## Phosphorylated and central carbon metabolites in human iPSC-derived microglia (ion-exchange, negative mode)

Wild-type microglia differentiated from human induced pluripotent stem cells were cultured without TGF-beta and given PBS as a vehicle control for 48 hours, and the cell pellets were then extracted for polar metabolites. A targeted ion-exchange method was used to measure nucleotides and intermediates of glycolysis, the pentose phosphate pathway and the TCA cycle. The cells are the control arm of a study of PILRA, an inhibitory receptor linked genetically to Alzheimer's disease risk.

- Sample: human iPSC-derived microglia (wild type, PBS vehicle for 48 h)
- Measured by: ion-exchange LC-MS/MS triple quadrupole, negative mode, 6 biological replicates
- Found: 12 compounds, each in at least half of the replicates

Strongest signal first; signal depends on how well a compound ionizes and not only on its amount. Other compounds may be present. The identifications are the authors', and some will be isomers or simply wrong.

- AMP
- ADP
- Glucose 6-phosphate
- Succinic acid
- Ribose 5-phosphate
- Lactic acid
- Sedoheptulose 7-phosphate
- Dihydroxyacetone phosphate
- Fructose 1,6-bisphosphate
- Glyceraldehyde 3-phosphate
- Erythrose 4-phosphate
- NAD+

AMP and ADP give the strongest signals. Glycolytic intermediates, from glucose 6-phosphate through triose phosphates, appear together with pentose phosphate pathway sugars (ribose 5-phosphate, sedoheptulose 7-phosphate, erythrose 4-phosphate), lactate and succinate. The panel is small and targeted, so these compounds do not represent the full metabolome.